**Citronellic acid**

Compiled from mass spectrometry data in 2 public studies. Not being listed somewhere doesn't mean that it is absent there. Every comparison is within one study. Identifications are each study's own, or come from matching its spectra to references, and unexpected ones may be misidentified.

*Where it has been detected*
• blood serum (Mus musculus)	2 studies

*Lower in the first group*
• serum of male C57BL/6 STAM-model mice at 4 weeks of age | STZ plus high-fat diet (STAM) vs control at 4 weeks of age | 1.6x (n=5)
• serum of male C57BL/6 STAM-model mice at 7 weeks of age | STZ plus high-fat diet (STAM) vs control at 7 weeks of age | 3.4x (n=5)